## DnaJ homolog subfamily B member 11 (DNAJB11), Equus caballus

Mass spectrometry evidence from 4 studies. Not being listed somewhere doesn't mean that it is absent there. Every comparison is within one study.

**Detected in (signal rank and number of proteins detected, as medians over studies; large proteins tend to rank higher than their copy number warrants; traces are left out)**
* myofibroblasts: rank 880 of 3200 (1 study)
* endometrium: rank 1100 of 2000 (1 study)
* superficial digital flexor tendon: rank 1800 of 4600 (1 study)
* common digital extensor tendon: rank 2000 of 3800 (1 study)
* deep digital flexor tendon: rank 2300 of 3900 (1 study)
* left atrium: rank 2600 of 4500 (1 study)
* left ventricle: rank 2600 of 4500 (1 study)
* right atrium: rank 2800 of 4800 (1 study)
* right ventricle: rank 2900 of 4600 (1 study)